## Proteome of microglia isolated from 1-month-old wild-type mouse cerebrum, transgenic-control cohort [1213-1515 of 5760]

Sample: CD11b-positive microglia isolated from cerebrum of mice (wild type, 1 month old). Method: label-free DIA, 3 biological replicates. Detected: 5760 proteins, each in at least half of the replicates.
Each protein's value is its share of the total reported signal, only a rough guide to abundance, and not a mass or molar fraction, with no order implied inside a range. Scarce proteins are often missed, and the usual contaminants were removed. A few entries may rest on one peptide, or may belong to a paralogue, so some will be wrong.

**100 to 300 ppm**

| gene | accession | protein |
| --- | --- | --- |
| Acad8 | Q9D7B6 | Isobutyryl-CoA dehydrogenase, mitochondrial |
| Acadvl | P50544 | Very long-chain specific acyl-CoA dehydrogenase, mitochondrial |
| Acox3 | Q9EPL9 | Peroxisomal acyl-coenzyme A oxidase 3 |
| Acp2 | P24638 | Lysosomal acid phosphatase |
| Acy1 | Q99JW2 | Aminoacylase-1 |
| Adap2 | Q8R2V5 | Arf-GAP with dual PH domain-containing protein 2 |
| Aldh3b1 | Q80VQ0 | Aldehyde dehydrogenase family 3 member B1 |
| Ap1s2 | Q9DB50 | AP-1 complex subunit sigma-2 |
| Ap3b1 | Q9Z1T1 | AP-3 complex subunit beta-1 |
| Arl6ip1 | Q9JKW0 | ADP-ribosylation factor-like protein 6-interacting protein 1 |
| As3mt | Q91WU5 | Arsenite methyltransferase |
| Atg3 | Q9CPX6 | Ubiquitin-like-conjugating enzyme ATG3 |
| Atp1b2 | P14231 | Sodium/potassium-transporting ATPase subunit beta-2 |
| Atp2b1 | G5E829 | Plasma membrane calcium-transporting ATPase 1 |
| Bcap31 | Q61335 | B-cell receptor-associated protein 31 |
| Bpnt1 | Q9Z0S1 | 3'(2'),5'-bisphosphate nucleotidase 1 |
| Btf3l4 | Q9CQH7 | Transcription factor BTF3 homolog 4 |
| Ca2 | P00920 | Carbonic anhydrase 2 |
| Camk2a | P11798 | Calcium/calmodulin-dependent protein kinase type II subunit alpha |
| Caprin1 | Q60865 | Caprin-1 |
| Cars1 | Q9ER72 | Cysteine--tRNA ligase, cytoplasmic |
| Cbx1 | P83917 | Chromobox protein homolog 1 |
| Ccdc90b | Q8C3X2 | Coiled-coil domain-containing protein 90B, mitochondrial |
| Cd81 | P35762 | CD81 antigen |
| Cdipt | Q8VDP6 | CDP-diacylglycerol--inositol 3-phosphatidyltransferase |
| Cfl2 | P45591 | Cofilin-2 |
| Clasp2 | Q8BRT1 | CLIP-associating protein 2 |
| Cmas | Q99KK2 | N-acylneuraminate cytidylyltransferase |
| Cnrip1 | Q5M8N0 | CB1 cannabinoid receptor-interacting protein 1 |
| Commd4 | Q9CQ02 | COMM domain-containing protein 4 |
| Commd9 | Q8K2Q0 | COMM domain-containing protein 9 |
| Comtd1 | Q8BIG7 | Catechol O-methyltransferase domain-containing protein 1 |
| Cops2 | P61202 | COP9 signalosome complex subunit 2 |
| Cops4 | O88544 | COP9 signalosome complex subunit 4 |
| Cops5 | O35864 | COP9 signalosome complex subunit 5 |
| Cpsf6 | Q6NVF9 | Cleavage and polyadenylation specificity factor subunit 6 |
| Cryba4 | Q9JJV0 | Beta-crystallin A4 |
| Ctbs | Q8R242 | Di-N-acetylchitobiase |
| Cyb5b | Q9CQX2 | Cytochrome b5 type B |
| Czib | Q8BHG2 | CXXC motif containing zinc binding protein |
| Dab2 | P98078 | Disabled homolog 2 |
| Dhrs7 | Q9CXR1 | Dehydrogenase/reductase SDR family member 7 |
| Dhx15 | O35286 | ATP-dependent RNA helicase DHX15 |
| Diablo | Q9JIQ3 | Diablo IAP-binding mitochondrial protein |
| Dnajc8 | Q6NZB0 | DnaJ homolog subfamily C member 8 |
| Dock8 | Q8C147 | Dedicator of cytokinesis protein 8 |
| Dync1li2 | Q6PDL0 | Cytoplasmic dynein 1 light intermediate chain 2 |
| Eif2s3x | Q9Z0N1 | Eukaryotic translation initiation factor 2 subunit 3, X-linked |
| Eif3b | Q8JZQ9 | Eukaryotic translation initiation factor 3 subunit B |
| Eif3e | P60229 | Eukaryotic translation initiation factor 3 subunit E |
| Endod1 | Q8C522 | Endonuclease domain-containing 1 protein |
| Engase | Q8BX80 | Cytosolic endo-beta-N-acetylglucosaminidase |
| Eno3 | P21550 | Beta-enolase |
| Epn1 | Q80VP1 | Epsin-1 |
| Ergic1 | Q9DC16 | Endoplasmic reticulum-Golgi intermediate compartment protein 1 |
| Fcgrt | Q61559 | IgG receptor FcRn large subunit p51 |
| Fkbp15 | Q6P9Q6 | FK506-binding protein 15 |
| Fmnl3 | Q6ZPF4 | Formin-like protein 3 |
| Fn3krp | Q8K274 | Ketosamine-3-kinase |
| Gak | Q99KY4 | Cyclin-G-associated kinase |
| Galk1 | Q9R0N0 | Galactokinase |
| Gnai3 | Q9DC51 | Guanine nucleotide-binding protein G(i) subunit alpha-3 |
| Gpd1 | P13707 | Glycerol-3-phosphate dehydrogenase [NAD(+)], cytoplasmic |
| Grk3 | Q3UYH7 | G protein-coupled receptor kinase 3 |
| Gstm1 | P10649 | Glutathione S-transferase Mu 1 |
| Gucy1b1 | O54865 | Guanylate cyclase soluble subunit beta-1 |
| H2-D1 | P01899 | H-2 class I histocompatibility antigen, D-B alpha chain |
| Habp2 | Q8K0D2 | Factor VII-activating protease |
| Haus8 | Q99L00 | HAUS augmin-like complex subunit 8 |
| Hnrnpdl | Q9Z130 | Heterogeneous nuclear ribonucleoprotein D-like |
| Icam1 | P13597 | Intercellular adhesion molecule 1 |
| Ide | Q9JHR7 | Insulin-degrading enzyme |
| Ifi35 | Q9D8C4 | Interferon-induced 35 kDa protein homolog |
| Ilf3 | Q9Z1X4 | Interleukin enhancer-binding factor 3 |
| Ireb2 | Q811J3 | Iron-responsive element-binding protein 2 |
| Isg15 | Q64339 | Ubiquitin-like protein ISG15 |
| Lpxn | Q99N69 | Leupaxin |
| Lrrfip2 | Q91WK0 | Leucine-rich repeat flightless-interacting protein 2 |
| Lsm2 | O35900 | U6 snRNA-associated Sm-like protein LSm2 |
| Lypla2 | Q9WTL7 | Acyl-protein thioesterase 2 |
| Man2b1 | O09159 | Lysosomal alpha-mannosidase |
| Man2c1 | Q91W89 | Alpha-mannosidase 2C1 |
| Mpp1 | P70290 | 55 kDa erythrocyte membrane protein |
| Mthfr | Q9WU20 | Methylenetetrahydrofolate reductase (NADPH) |
| Mtr | A6H5Y3 | Methionine synthase |
| Myg1 | Q9JK81 | MYG1 exonuclease |
| Myl1 | P05977 | Myosin light chain 1/3, skeletal muscle isoform |
| Naa15 | Q80UM3 | N-alpha-acetyltransferase 15, NatA auxiliary subunit |
| Nf2 | P46662 | Merlin |
| Nhlrc2 | Q8BZW8 | NHL repeat-containing protein 2 |
| Nit1 | Q8VDK1 | Deaminated glutathione amidase |
| Nit2 | Q9JHW2 | Omega-amidase NIT2 |
| Nptn | P97300 | Neuroplastin |
| Nsfl1c | Q9CZ44 | NSFL1 cofactor p47 |
| Nudt16 | Q6P3D0 | U8 snoRNA-decapping enzyme |
| Nudt5 | Q9JKX6 | ADP-sugar pyrophosphatase |
| P4ha1 | Q60715 | Prolyl 4-hydroxylase subunit alpha-1 |
| Paox | Q8C0L6 | Peroxisomal N(1)-acetyl-spermine/spermidine oxidase |
| Pccb | Q99MN9 | Propionyl-CoA carboxylase beta chain, mitochondrial |
| Pcyox1 | Q9CQF9 | Prenylcysteine oxidase 1 |
| Pdcd6 | P12815 | Programmed cell death protein 6 |
| Pgm3 | Q9CYR6 | Phosphoacetylglucosamine mutase |
| Pigt | Q8BXQ2 | GPI-anchor transamidase component PIGT |
| Pip4p1 | Q3TWL2 | Type 1 phosphatidylinositol 4,5-bisphosphate 4-phosphatase |
| Plcb3 | P51432 | 1-phosphatidylinositol 4,5-bisphosphate phosphodiesterase beta-3 |
| Plekhf1 | Q3TB82 | Pleckstrin homology domain-containing family F member 1 |
| Plgrkt | Q9D3P8 | Plasminogen receptor (KT) |
| Ppid | Q9CR16 | Peptidyl-prolyl cis-trans isomerase D |
| Ppm1g | Q61074 | Protein phosphatase 1G |
| Prxl2a | Q9CYH2 | Peroxiredoxin-like 2A |
| Psmd4 | O35226 | 26S proteasome non-ATPase regulatory subunit 4 |
| Pttg1ip | Q8R143 | Pituitary tumor-transforming gene 1 protein-interacting protein |
| Pygm | Q9WUB3 | Glycogen phosphorylase, muscle form |
| Rab3ip | Q68EF0 | Rab-3A-interacting protein |
| Rab5a | Q9CQD1 | Ras-related protein Rab-5A |
| Rabl6 | Q5U3K5 | Rab-like protein 6 |
| Rangap1 | P46061 | Ran GTPase-activating protein 1 |
| Rida | P52760 | 2-iminobutanoate/2-iminopropanoate deaminase |
| Rpl10 | Q6ZWV3 | Large ribosomal subunit protein uL16 |
| Rpl17 | Q9CPR4 | Large ribosomal subunit protein uL22 |
| Rpl8 | P62918 | Large ribosomal subunit protein uL2 |
| Rplp1 | P47955 | Large ribosomal subunit protein P1 |
| Rps13 | P62301 | Small ribosomal subunit protein uS15 |
| Rps27 | Q6ZWU9 | Small ribosomal subunit protein eS27 |
| Sash3 | Q8K352 | SAM and SH3 domain-containing protein 3 |
| Sec11a | Q9R0P6 | Signal peptidase complex catalytic subunit SEC11A |
| Sec31a | Q3UPL0 | Protein transport protein Sec31A |
| Septin11 | Q8C1B7 | Septin-11 |
| Sf3a1 | Q8K4Z5 | Splicing factor 3A subunit 1 |
| Slc12a2 | P55012 | Solute carrier family 12 member 2 |
| Specc1 | Q5SXY1 | Cytospin-B |
| Srrt | Q99MR6 | Serrate RNA effector molecule homolog |
| Stk4 | Q9JI11 | Serine/threonine-protein kinase 4 |
| Strap | Q9Z1Z2 | Serine-threonine kinase receptor-associated protein |
| Sugt1 | Q9CX34 | Protein SGT1 homolog |
| Swap70 | Q6A028 | Switch-associated protein 70 |
| Tbc1d13 | Q8R3D1 | TBC1 domain family member 13 |
| Tbcb | Q9D1E6 | Tubulin-folding cofactor B |
| Tjp1 | P39447 | Tight junction protein 1 |
| Tmem30a | Q8VEK0 | Cell cycle control protein 50A |
| Tns3 | Q5SSZ5 | Tensin-3 |
| Tomm34 | Q9CYG7 | Mitochondrial import receptor subunit TOM34 |
| Tomm70 | Q9CZW5 | Mitochondrial import receptor subunit TOM70 |
| Tsg101 | Q61187 | Tumor susceptibility gene 101 protein |
| Tubb1 | A2AQ07 | Tubulin beta-1 chain |
| Txndc12 | Q9CQU0 | Thioredoxin domain-containing protein 12 |
| Ube2z | Q3UE37 | Ubiquitin-conjugating enzyme E2 Z |
| Ufm1 | P61961 | Ubiquitin-fold modifier 1 |
| Uso1 | Q9Z1Z0 | General vesicular transport factor p115 |
| Vamp8 | O70404 | Vesicle-associated membrane protein 8 |
| Vps16 | Q920Q4 | Vacuolar protein sorting-associated protein 16 homolog |
| Vps33a | Q9D2N9 | Vacuolar protein sorting-associated protein 33A |

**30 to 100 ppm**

| gene | accession | name |
| --- | --- | --- |
| Abce1 | P61222 | ATP-binding cassette sub-family E member 1 |
| Acp1 | Q9D358 | Low molecular weight phosphotyrosine protein phosphatase |
| Adam10 | O35598 | Disintegrin and metalloproteinase domain-containing protein 10 |
| Adar | Q99MU3 | Double-stranded RNA-specific adenosine deaminase |
| Adgre1 | Q61549 | Adhesion G protein-coupled receptor E1 |
| Adprh | P54923 | ADP-ribosylhydrolase ARH1 |
| Adprs | Q8CG72 | ADP-ribosylhydrolase ARH3 |
| Afg2a | Q3UMC0 | ATPase family gene 2 protein homolog A |
| Agk | Q9ESW4 | Acylglycerol kinase, mitochondrial |
| Aldh16a1 | Q571I9 | Aldehyde dehydrogenase family 16 member A1 |
| Aldh18a1 | Q9Z110 | Delta-1-pyrroline-5-carboxylate synthase |
| Aldh4a1 | Q8CHT0 | Delta-1-pyrroline-5-carboxylate dehydrogenase, mitochondrial |
| Aldh5a1 | Q8BWF0 | Succinate-semialdehyde dehydrogenase, mitochondrial |
| Aldoc | P05063 | Fructose-bisphosphate aldolase C |
| Alg5 | Q9DB25 | Dolichyl-phosphate beta-glucosyltransferase |
| Ankfy1 | Q810B6 | Rabankyrin-5 |
| Anp32b | Q9EST5 | Acidic leucine-rich nuclear phosphoprotein 32 family member B |
| Anxa2 | P07356 | Annexin A2 |
| Apmap | Q9D7N9 | Adipocyte plasma membrane-associated protein |
| Arap1 | Q4LDD4 | Arf-GAP with Rho-GAP domain, ANK repeat and PH domain-containing protein 1 |
| Atp2b4 | Q6Q477 | Plasma membrane calcium-transporting ATPase 4 |
| Atp5f1e | P56382 | ATP synthase F(1) complex subunit epsilon, mitochondrial |
| Atp6v1d | P57746 | V-type proton ATPase subunit D |
| Atp6v1f | Q9D1K2 | V-type proton ATPase subunit F |
| Bcat2 | O35855 | Branched-chain-amino-acid aminotransferase, mitochondrial |
| C1qbp | O35658 | Complement component 1 Q subcomponent-binding protein, mitochondrial |
| Cacybp | Q9CXW3 | Calcyclin-binding protein |
| Capns1 | O88456 | Calpain small subunit 1 |
| Casp6 | O08738 | Caspase-6 |
| Ccdc22 | Q9JIG7 | Coiled-coil domain-containing protein 22 |
| Cd84 | Q18PI6 | SLAM family member 5 |
| Chchd3 | Q9CRB9 | MICOS complex subunit Mic19 |
| Ckap4 | Q8BMK4 | Cytoskeleton-associated protein 4 |
| Clint1 | Q99KN9 | Clathrin interactor 1 |
| Coasy | Q9DBL7 | Bifunctional coenzyme A synthase |
| Cops6 | O88545 | COP9 signalosome complex subunit 6 |
| Crat | P47934 | Carnitine O-acetyltransferase |
| Creg1 | O88668 | Protein CREG1 |
| Crkl | P47941 | Crk-like protein |
| Crlf3 | Q9Z2L7 | Cytokine receptor-like factor 3 |
| Dbt | P53395 | Lipoamide acyltransferase component of branched-chain alpha-keto acid dehydrogenase complex, mitochondrial |
| Ddi2 | A2ADY9 | Protein DDI1 homolog 2 |
| Ddx3y | Q62095 | ATP-dependent RNA helicase DDX3Y |
| Ddx46 | Q569Z5 | Probable ATP-dependent RNA helicase DDX46 |
| Dffa | O54786 | DNA fragmentation factor subunit alpha |
| Dhdh | Q9DBB8 | Trans-1,2-dihydrobenzene-1,2-diol dehydrogenase |
| Drg1 | P32233 | Developmentally-regulated GTP-binding protein 1 |
| Eci2 | Q9WUR2 | Enoyl-CoA delta isomerase 2 |
| Eif4e | P63073 | Eukaryotic translation initiation factor 4E |
| Eif6 | O55135 | Eukaryotic translation initiation factor 6 |
| Fcho2 | Q3UQN2 | F-BAR domain only protein 2 |
| Flna | Q8BTM8 | Filamin-A |
| Fmnl2 | A2APV2 | Formin-like protein 2 |
| Gaa | P70699 | Lysosomal alpha-glucosidase |
| Gapvd1 | Q6PAR5 | GTPase-activating protein and VPS9 domain-containing protein 1 |
| Gba1 | P17439 | Lysosomal acid glucosylceramidase |
| Gmppb | Q8BTZ7 | Mannose-1-phosphate guanylyltransferase catalytic subunit beta |
| Gng12 | Q9DAS9 | Guanine nucleotide-binding protein G(I)/G(S)/G(O) subunit gamma-12 |
| Gngt2 | Q61017 | Guanine nucleotide-binding protein G(I)/G(S)/G(O) subunit gamma-T2 |
| Gpld1 | O70362 | Phosphatidylinositol-glycan-specific phospholipase D |
| Hcfc1 | Q61191 | Host cell factor 1 |
| Hdac1 | O09106 | Histone deacetylase 1 |
| Hdlbp | Q8VDJ3 | Vigilin |
| Hmgcl | P38060 | Hydroxymethylglutaryl-CoA lyase, mitochondrial |
| Hsd17b8 | P50171 | (3R)-3-hydroxyacyl-CoA dehydrogenase |
| Iars2 | Q8BIJ6 | Isoleucine--tRNA ligase, mitochondrial |
| Impdh2 | P24547 | Inosine-5'-monophosphate dehydrogenase 2 |
| Ipo9 | Q91YE6 | Importin-9 |
| Kcnip3 | Q9QXT8 | Calsenilin |
| Lamtor3 | O88653 | Ragulator complex protein LAMTOR3 |
| Lars1 | Q8BMJ2 | Leucine--tRNA ligase, cytoplasmic |
| Lrpprc | Q6PB66 | Leucine-rich PPR motif-containing protein, mitochondrial |
| Lrrc47 | Q505F5 | Leucine-rich repeat-containing protein 47 |
| Lrrc57 | Q9D1G5 | Leucine-rich repeat-containing protein 57 |
| Lsm7 | Q9CQQ8 | U6 snRNA-associated Sm-like protein LSm7 |
| Lsm8 | Q6ZWM4 | U6 snRNA-associated Sm-like protein LSm8 |
| Ltc4s | Q60860 | Leukotriene C4 synthase |
| Ltn1 | Q6A009 | E3 ubiquitin-protein ligase listerin |
| Ly6e | Q64253 | Lymphocyte antigen 6E |
| Mapk14 | P47811 | Mitogen-activated protein kinase 14 |
| Mavs | Q8VCF0 | Mitochondrial antiviral-signaling protein |
| Mdp1 | Q9D967 | Magnesium-dependent phosphatase 1 |
| Mertk | Q60805 | Tyrosine-protein kinase Mer |
| Mob4 | Q6PEB6 | MOB-like protein phocein |
| Mrpl35 | Q9CQL6 | Large ribosomal subunit protein bL35m |
| Ndufs8 | Q8K3J1 | NADH dehydrogenase [ubiquinone] iron-sulfur protein 8, mitochondrial |
| Nfu1 | Q9QZ23 | NFU1 iron-sulfur cluster scaffold homolog, mitochondrial |
| Nherf1 | P70441 | Na(+)/H(+) exchange regulatory cofactor NHE-RF1 |
| Nmi | O35309 | N-myc-interactor |
| Npc1 | O35604 | NPC intracellular cholesterol transporter 1 |
| Nudt21 | Q9CQF3 | Cleavage and polyadenylation specificity factor subunit 5 |
| Nup93 | Q8BJ71 | Nuclear pore complex protein Nup93 |
| Opa1 | P58281 | Dynamin-like GTPase OPA1, mitochondrial |
| Oxsr1 | Q6P9R2 | Serine/threonine-protein kinase OSR1 |
| Pacs1 | Q8K212 | Phosphofurin acidic cluster sorting protein 1 |
| Papss1 | Q60967 | Bifunctional 3'-phosphoadenosine 5'-phosphosulfate synthase 1 |
| Pdap1 | Q3UHX2 | 28 kDa heat- and acid-stable phosphoprotein |
| Pdlim5 | Q8CI51 | PDZ and LIM domain protein 5 |
| Pecr | Q99MZ7 | Peroxisomal trans-2-enoyl-CoA reductase |
| Plaa | P27612 | Phospholipase A-2-activating protein |
| Ppp1r12a | Q9DBR7 | Protein phosphatase 1 regulatory subunit 12A |
| Ppp2r5c | Q60996 | Serine/threonine-protein phosphatase 2A 56 kDa regulatory subunit gamma isoform |
| Ppp3r1 | Q63810 | Calcineurin subunit B type 1 |
| Pura | P42669 | Transcriptional activator protein Pur-alpha |
| Rab32 | Q9CZE3 | Ras-related protein Rab-32 |
| Rdh14 | Q9ERI6 | Retinol dehydrogenase 14 |
| Rigi | Q6Q899 | Antiviral innate immune response receptor RIG-I |
| Rilpl1 | Q9JJC6 | RILP-like protein 1 |
| Rims1 | Q99NE5 | Regulating synaptic membrane exocytosis protein 1 |
| Rp2 | Q9EPK2 | Protein XRP2 |
| Rpl21 | O09167 | Large ribosomal subunit protein eL21 |
| Rpl31 | P62900 | Large ribosomal subunit protein eL31 |
| Rpl36 | P47964 | Large ribosomal subunit protein eL36 |
| Rpl4 | Q9D8E6 | Large ribosomal subunit protein uL4 |
| Rps24 | P62849 | Small ribosomal subunit protein eS24 |
| Rps8 | P62242 | Small ribosomal subunit protein eS8 |
| Rsrc2 | A2RTL5 | Arginine/serine-rich coiled-coil protein 2 |
| Rtn1 | Q8K0T0 | Reticulon-1 |
| Samm50 | Q8BGH2 | Sorting and assembly machinery component 50 homolog |
| Scamp2 | Q9ERN0 | Secretory carrier-associated membrane protein 2 |
| Sec23a | Q01405 | Protein transport protein Sec23A |
| Sec62 | Q8BU14 | Translocation protein SEC62 |
| Sf3b1 | Q99NB9 | Splicing factor 3B subunit 1 |
| Sf3b3 | Q921M3 | Splicing factor 3B subunit 3 |
| Sidt2 | Q8CIF6 | SID1 transmembrane family member 2 |
| Slc25a20 | Q9Z2Z6 | Mitochondrial carnitine/acylcarnitine carrier protein |
| Slc25a45 | Q8CFJ7 | Solute carrier family 25 member 45 |
| Snrpe | P62305 | Small nuclear ribonucleoprotein E |
| Snrpf | P62307 | Small nuclear ribonucleoprotein F |
| Snrpg | P62309 | Small nuclear ribonucleoprotein G |
| Snx1 | Q9WV80 | Sorting nexin-1 |
| Specc1l | Q2KN98 | Cytospin-A |
| Ssr3 | Q9DCF9 | Translocon-associated protein subunit gamma |
| Suclg1 | Q9WUM5 | Succinate--CoA ligase [ADP/GDP-forming] subunit alpha, mitochondrial |
| Sumo1 | P63166 | Small ubiquitin-related modifier 1 |
| Syngr2 | O55101 | Synaptogyrin-2 |
| Tacc1 | Q6Y685 | Transforming acidic coiled-coil-containing protein 1 |
| Tax1bp3 | Q9DBG9 | Tax1-binding protein 3 |
| Tbc1d5 | Q80XQ2 | TBC1 domain family member 5 |
| Thop1 | Q8C1A5 | Thimet oligopeptidase |
| Tmx1 | Q8VBT0 | Thioredoxin-related transmembrane protein 1 |
| Tom1 | O88746 | Target of Myb1 membrane trafficking protein |
| Tomm40 | Q9QYA2 | Mitochondrial import receptor subunit TOM40 homolog |
| Trap1 | Q9CQN1 | Heat shock protein 75 kDa, mitochondrial |
| Trappc5 | Q9CQA1 | Trafficking protein particle complex subunit 5 |
| Tsnax | Q9QZE7 | Translin-associated protein X |
| Ube3a | O08759 | Ubiquitin-protein ligase E3A |
| Ubl3 | Q9Z2M6 | Ubiquitin-like protein 3 |
| Usp8 | Q80U87 | Ubiquitin carboxyl-terminal hydrolase 8 |
| Washc5 | Q8C2E7 | WASH complex subunit 5 |
| Zmpste24 | Q80W54 | CAAX prenyl protease 1 homolog |